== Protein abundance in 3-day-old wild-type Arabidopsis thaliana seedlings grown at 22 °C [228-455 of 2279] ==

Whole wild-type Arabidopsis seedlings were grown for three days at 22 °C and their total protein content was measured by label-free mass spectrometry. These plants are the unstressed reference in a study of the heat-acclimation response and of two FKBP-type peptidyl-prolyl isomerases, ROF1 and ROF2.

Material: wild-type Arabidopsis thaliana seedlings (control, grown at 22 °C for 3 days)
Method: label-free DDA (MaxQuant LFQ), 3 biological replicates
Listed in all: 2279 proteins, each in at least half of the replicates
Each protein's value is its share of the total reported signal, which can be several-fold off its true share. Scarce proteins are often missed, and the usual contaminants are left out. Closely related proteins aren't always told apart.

ATPC1 (ATP synthase gamma chain 1, chloroplastic): 0.086%; GSTU19 (Glutathione S-transferase U19): 0.085%; ASP5 (Aspartate aminotransferase, chloroplastic): 0.085%; MDAR1 (Monodehydroascorbate reductase 1, peroxisomal): 0.085%; LTP1 (Non-specific lipid-transfer protein 1): 0.085%; ACBP6 (Acyl-CoA-binding domain-containing protein 6): 0.084%; At1g09310 (T31J12.3 protein): 0.084%; LHCB4.2 (Chlorophyll a-b binding protein CP29.2, chloroplastic): 0.084%; At4g23670 (AT4G23670 protein): 0.084%; At1g13930 (Nodulin-related protein 2): 0.084%; RACK1A (Small ribosomal subunit protein RACK1z): 0.083%; At5g28840 (GDP-mannose 3,5-epimerase): 0.083%; PIP2-7 (Aquaporin PIP2-7): 0.083%; RGGC (RGG repeats nuclear RNA binding protein C): 0.083%; RPS17C/RPS17B/RPS17D/… (Small ribosomal subunit protein eS17x): 0.082%; OBAP1A (Oil body-associated protein 1A): 0.082%; At3g47520 (Malate dehydrogenase, chloroplastic): 0.082%; RPL11 (Large ribosomal subunit protein uL11c): 0.082%; RPS15A/RPS15D (Small ribosomal subunit protein uS19u): 0.082%; RPL6 (Large ribosomal subunit protein uL6c): 0.081%; At5g26280 (AT5g26280/T19G15_130): 0.08%; RPL14B (Large ribosomal subunit protein eL14y): 0.08%; FBA1 (Fructose-bisphosphate aldolase 1, chloroplastic): 0.08%; PIP2-1 (Aquaporin PIP2-1): 0.08%; OL2 (Oleosin 20.3 kDa): 0.079%; FTSH5 (ATP-dependent zinc metalloprotease FTSH 5, chloroplastic): 0.078%.
LEA29 (Late embryogenesis abundant protein 29): 0.077%; RPS11A (Small ribosomal subunit protein uS17z): 0.077%; At2g10940 (At2g10940/F15K19.1): 0.077%; RPL18AB (Large ribosomal subunit protein eL20y): 0.076%; TSN2 (Ribonuclease TUDOR 2): 0.076%; RPL27C (Large ribosomal subunit protein eL27x): 0.076%; LHCA4 (Chlorophyll a-b binding protein 4, chloroplastic): 0.076%; RPL4 (Large ribosomal subunit protein uL4c): 0.076%; FTSH2 (ATP-dependent zinc metalloprotease FTSH 2, chloroplastic): 0.075%; RPS1 (Small ribosomal subunit protein bS1c): 0.075%; PER12 (Peroxidase 12): 0.075%; BCA2 (Beta carbonic anhydrase 2, chloroplastic): 0.075%; RPL7AB (Large ribosomal subunit protein eL8y): 0.075%; ATPD (ATP synthase subunit delta, chloroplastic): 0.075%; ATTI7 (Defensin-like protein 192): 0.073%; petC (Cytochrome b6-f complex iron-sulfur subunit, chloroplastic): 0.073%; atpF (ATP synthase subunit b, chloroplastic): 0.073%; RPS27A/RPS27B (Small ribosomal subunit protein eS27z): 0.073%; LPD1 (Dihydrolipoyl dehydrogenase 1, mitochondrial): 0.073%; GRF2 (14-3-3-like protein GF14 omega): 0.073%; RPL9 (Large ribosomal subunit protein bL9c): 0.072%; XYLA (Xylose isomerase): 0.072%; MPPbeta (Probable mitochondrial-processing peptidase subunit beta, mitochondrial): 0.072%; At5g06290 (2-Cys peroxiredoxin BAS1-like, chloroplastic): 0.072%; TIL (Temperature-induced lipocalin-1): 0.071%; CP33 (RNA-binding protein CP33, chloroplastic): 0.07%.
RPL10AA (Large ribosomal subunit protein uL1z): 0.07%; PLAT2 (PLAT domain-containing protein 2): 0.07%; PPA6 (Soluble inorganic pyrophosphatase 6, chloroplastic): 0.07%; RH3 (DEAD-box ATP-dependent RNA helicase 3, chloroplastic): 0.069%; At3g52300 (ATP synthase subunit d, mitochondrial): 0.069%; TOC159 (Translocase of chloroplast 159, chloroplastic): 0.069%; PSAE1 (Photosystem I reaction center subunit IV A, chloroplastic): 0.069%; CPN60B2 (Chaperonin 60 subunit beta 2, chloroplastic): 0.068%; NDPK3/NDK4 (Nucleoside diphosphate kinase III, chloroplastic/mitochondrial): 0.068%; CNX1 (Calnexin homolog 1): 0.068%; DAP (LL-diaminopimelate aminotransferase, chloroplastic): 0.068%; psaB (Photosystem I P700 chlorophyll a apoprotein A2): 0.068%; CPX1 (Coproporphyrinogen-III oxidase 1, chloroplastic): 0.067%; APA3 (Aspartic proteinase A3): 0.066%; GAPA2 (Glyceraldehyde-3-phosphate dehydrogenase GAPA2, chloroplastic): 0.066%; LAP1 (Leucine aminopeptidase 1): 0.066%; RPL4D (Large ribosomal subunit protein uL4y): 0.065%; MTHFR1 (Methylenetetrahydrofolate reductase (NADH) 1): 0.065%; HTR4/At1g75600/HTR2 (Histone H3.3): 0.065%; rps7-A (Small ribosomal subunit protein uS7cz/uS7cy): 0.065%; PDE334 (AT4g32260/F10M6_100): 0.064%; OASA1 (Cysteine synthase 1): 0.064%; SAP1 (Eukaryotic aspartyl protease family protein): 0.064%; RACK1B (Small ribosomal subunit protein RACK1y): 0.064%; HPR (Glycerate dehydrogenase HPR, peroxisomal): 0.063%; RPL7B (Large ribosomal subunit protein uL30y): 0.063%.
LFNR1 (Ferredoxin--NADP reductase, leaf isozyme 1, chloroplastic): 0.063%; PMDH1 (Malate dehydrogenase 1, peroxisomal): 0.063%; PSAL (Photosystem I reaction center subunit XI, chloroplastic): 0.063%; ATS3 (Embryo-specific protein ATS3): 0.063%; FDH1 (Formate dehydrogenase, chloroplastic/mitochondrial): 0.062%; RPS12A (Small ribosomal subunit protein eS12z): 0.062%; ADH2 (Alcohol dehydrogenase class-3): 0.062%; RPL19A (Large ribosomal subunit protein eL19x): 0.062%; At1g09640 (Probable elongation factor 1-gamma 1): 0.062%; HSP70-15 (Heat shock 70 kDa protein 15): 0.062%; CAC2 (Biotin carboxylase, chloroplastic): 0.061%; At1g32060 (Phosphoribulokinase, chloroplastic): 0.061%; At1g03680 (Thioredoxin M1, chloroplastic): 0.061%; GSTF10 (Glutathione S-transferase F10): 0.061%; ASP3 (Aspartate aminotransferase 3, chloroplastic): 0.061%; CPN10 (10 kDa chaperonin, mitochondrial): 0.06%; rps5 (Small ribosomal subunit protein uS5c): 0.06%; RPS20 (Small ribosomal subunit protein bS20c): 0.06%; APX3 (L-ascorbate peroxidase 3): 0.06%; TGG1 (Myrosinase 1): 0.06%; DRT112 (Plastocyanin major isoform, chloroplastic): 0.06%; PATL1 (Patellin-1): 0.06%; At1g52740 (Probable histone H2A variant 3): 0.059%; GLX1 (Lactoylglutathione lyase GLX1): 0.059%; VHA-E1 (V-type proton ATPase subunit E1): 0.059%; KAS1 (3-oxoacyl-[acyl-carrier-protein] synthase I, chloroplastic): 0.059%.
ASN1 (Asparagine synthetase [glutamine-hydrolyzing] 1): 0.059%; CPN10-2 (10 kDa chaperonin 2, chloroplastic): 0.059%; AAC2 (ADP,ATP carrier protein 2, mitochondrial): 0.059%; MPPalpha1 (Probable mitochondrial-processing peptidase subunit alpha-1, mitochondrial): 0.059%; RPL30C/RPL30A (Large ribosomal subunit protein eL30x): 0.058%; At1g23190 (Probable phosphoglucomutase, cytoplasmic 1): 0.058%; psbA (Photosystem II protein D1): 0.058%; rpl14 (Large ribosomal subunit protein uL14c): 0.058%; RPL17A/RPL17B (Large ribosomal subunit protein uL22z): 0.058%; JAL4 (Jacalin-related lectin 4): 0.058%; CYP19-1 (Peptidyl-prolyl cis-trans isomerase CYP19-1): 0.057%; RPL32A (Large ribosomal subunit protein eL32z): 0.057%; CURT1A (Protein CURVATURE THYLAKOID 1A, chloroplastic): 0.057%; RPL36C (Large ribosomal subunit protein eL36x): 0.057%; rps3 (Small ribosomal subunit protein uS3c): 0.057%; At5g01300 (PEBP (Phosphatidylethanolamine-binding protein) family protein): 0.056%; PSAN (Photosystem I reaction center subunit N, chloroplastic): 0.056%; PPDK (Pyruvate, phosphate dikinase 1, chloroplastic): 0.056%; STIC2 (Nucleoid-associated protein At2g24020, chloroplastic): 0.056%; HEMB1 (Delta-aminolevulinic acid dehydratase 1, chloroplastic): 0.056%; At2g20420 (Succinate--CoA ligase [ADP-forming] subunit beta, mitochondrial): 0.056%; At3g20820 (Leucine-rich repeat (LRR) family protein): 0.056%; PDIL2-1 (Protein disulfide-isomerase like 2-1): 0.055%; JAL33 (Jacalin-related lectin 33): 0.055%; TRA2 (Aldolase-type TIM barrel family protein): 0.055%; F26K9_160 (AT3g62730/F26K9_160): 0.054%.
ANN2 (Annexin D2): 0.054%; RD21A (Cysteine proteinase RD21A): 0.054%; CRD1 (Magnesium-protoporphyrin IX monomethyl ester [oxidative] cyclase, chloroplastic): 0.054%; RPS10A (Small ribosomal subunit protein eS10z): 0.054%; At5g58330 (Malate dehydrogenase [NADP], chloroplastic): 0.054%; PRXIIF (Peroxiredoxin-2F, mitochondrial): 0.054%; CAS (Calcium sensing receptor, chloroplastic): 0.054%; LFNR2 (Ferredoxin--NADP reductase, leaf isozyme 2, chloroplastic): 0.053%; PTAC16 (Protein PLASTID TRANSCRIPTIONALLY ACTIVE 16, chloroplastic): 0.053%; BTR1 (Protein BTR1): 0.053%; At3g05900 (Neurofilament protein-like protein): 0.053%; ALDH7B4 (Aldehyde dehydrogenase family 7 member B4): 0.053%; At2g21870 (Probable ATP synthase 24 kDa subunit, mitochondrial): 0.053%; CAC3 (Acetyl-coenzyme A carboxylase carboxyl transferase subunit alpha, chloroplastic): 0.053%; APM1 (Aminopeptidase M1): 0.053%; RFS6 (Probable galactinol--sucrose galactosyltransferase 6): 0.052%; TOC75-3 (Protein TOC75-3, chloroplastic): 0.052%; RPL13AA (Large ribosomal subunit protein uL13z): 0.052%; RPI3 (Probable ribose-5-phosphate isomerase 3, chloroplastic): 0.052%; RPL24 (Large ribosomal subunit protein uL24c): 0.052%; T12E18_90 (AT3g54400/T12E18_90): 0.051%; ARF2-A/ARF1/ARF2-B (ADP-ribosylation factor 2-A): 0.051%; HEME2 (Uroporphyrinogen decarboxylase 2, chloroplastic): 0.051%; PATL2 (Patellin-2): 0.051%; FER1 (Ferritin-1, chloroplastic): 0.051%; ALDH11A3 (NADP-dependent glyceraldehyde-3-phosphate dehydrogenase): 0.051%.
RPL27AB/RPL27AC (Large ribosomal subunit protein uL15y): 0.05%; GLL22 (GDSL esterase/lipase 22): 0.05%; PIP1-2 (Aquaporin PIP1-2): 0.05%; DTC (Mitochondrial dicarboxylate/tricarboxylate transporter DTC): 0.05%; GLDP1 (Glycine dehydrogenase (decarboxylating) 1, mitochondrial): 0.05%; RPP2A (Large ribosomal subunit protein P2z): 0.05%; PDH2 (Pyruvate dehydrogenase E1 component subunit beta-1, mitochondrial): 0.049%; RBCS-1B (Ribulose bisphosphate carboxylase small subunit 1B, chloroplastic): 0.049%; MLP2 (Major latex homologue type2): 0.049%; RPL18 (Large ribosomal subunit protein uL18c): 0.049%; MOJ9.20 (Eukaryotic aspartyl protease family protein): 0.049%; PGDH1 (D-3-phosphoglycerate dehydrogenase 1, chloroplastic): 0.048%; VHA-C (V-type proton ATPase subunit C): 0.048%; GRF5 (14-3-3-like protein GF14 upsilon): 0.048%; OMT1 (Flavone 3'-O-methyltransferase 1): 0.048%; PGM2 (Probable 2,3-bisphosphoglycerate-independent phosphoglycerate mutase 2): 0.048%; HSP70-7 (Heat shock 70 kDa protein 7, chloroplastic): 0.048%; rps8 (Small ribosomal subunit protein uS8c): 0.048%; RPL13AB (Large ribosomal subunit protein uL13y): 0.048%; RIDA (Reactive Intermediate Deaminase A, chloroplastic): 0.047%; rpl2-A (Large ribosomal subunit protein uL2cz/uL2cy): 0.047%; ACLB-1 (ATP-citrate synthase beta chain protein 1): 0.047%; NIT1 (Nitrilase 1): 0.047%; AKR2A (Ankyrin repeat domain-containing protein 2A): 0.047%; ML3 (MD-2-related lipid-recognition protein 3): 0.047%; FSD1 (Superoxide dismutase [Fe] 1, chloroplastic): 0.047%.
ChlADR1 (NADPH-dependent aldehyde reductase 1, chloroplastic): 0.047%; GRF6 (14-3-3-like protein G-BOX factor 14 lambda): 0.047%; LTA2 (Dihydrolipoyllysine-residue acetyltransferase component 4 of pyruvate dehydrogenase complex, chloroplastic): 0.047%; DJ1A (Protein DJ-1 homolog A): 0.046%; EBP1 (ERBB-3 BINDING PROTEIN 1): 0.046%; RPL34C (Large ribosomal subunit protein eL34x): 0.046%; CYFBP (Fructose-1,6-bisphosphatase, cytosolic): 0.046%; MPA1 (Puromycin-sensitive aminopeptidase): 0.046%; NUDT3 (Nudix hydrolase 3): 0.046%; COR47 (Dehydrin COR47): 0.046%; RPL21E/RPL21A (Large ribosomal subunit protein eL21x/eL21w): 0.046%; RPL24B/RPL24A (Large ribosomal subunit protein eL24y): 0.045%; RGP1 (UDP-arabinopyranose mutase 1): 0.045%; PME18 (Pectinesterase/pectinesterase inhibitor 18): 0.045%; RD21B (Probable cysteine protease RD21B): 0.045%; RPL27 (Large ribosomal subunit protein bL27c): 0.045%; LHCA1 (Chlorophyll a-b binding protein 6, chloroplastic): 0.045%; FBA3 (Fructose-bisphosphate aldolase 3, chloroplastic): 0.045%; RPE (Ribulose-5-phosphate-3-epimerase, chloroplastic): 0.045%; RPT5A/RPT5B (26S proteasome regulatory subunit 6A homolog A): 0.045%; At2g27730 (Uncharacterized protein At2g27730, mitochondrial): 0.045%; PAP8 (Probable plastid-lipid-associated protein 8, chloroplastic): 0.045%; PAB2 (Polyadenylate-binding protein 2): 0.045%; PBF1 (Proteasome subunit beta type-1): 0.045%; CCT8 (T-complex protein 1 subunit theta): 0.044%; At3g01570 (Oleosin 5): 0.044%.
psaA (Photosystem I P700 chlorophyll a apoprotein A1): 0.044%; MSD2 (Superoxide dismutase [Mn] 2, mitochondrial): 0.044%; PAG1 (Proteasome subunit alpha type-3): 0.044%; XTH4 (Xyloglucan endotransglucosylase/hydrolase protein 4): 0.044%; PBA1 (Proteasome subunit beta type-6): 0.044%; ABR (AT3g02480/F16B3_11): 0.044%; F26G5_50 (At3g44100): 0.043%; AOR (NADPH-dependent alkenal/one oxidoreductase, chloroplastic): 0.043%; CHLM (Magnesium protoporphyrin IX methyltransferase, chloroplastic): 0.043%; RPL37AC/RPL37AB (Large ribosomal subunit protein eL43y): 0.043%; At1g29880 (Glycine--tRNA ligase, mitochondrial 1): 0.043%; UGE1 (Bifunctional UDP-glucose 4-epimerase and UDP-xylose 4-epimerase 1): 0.043%; PSBR (Photosystem II 10 kDa polypeptide, chloroplastic): 0.043%; TUBB5 (Tubulin beta-5 chain): 0.043%; ACX1 (Peroxisomal acyl-coenzyme A oxidase 1): 0.043%; At4g34450 (Coatomer subunit gamma): 0.043%; RPS17 (Small ribosomal subunit protein uS17c): 0.042%; FKBP62 (Peptidyl-prolyl cis-trans isomerase FKBP62): 0.042%; PLDALPHA1 (Phospholipase D alpha 1): 0.042%; PAE1 (Proteasome subunit alpha type-5-A): 0.042%.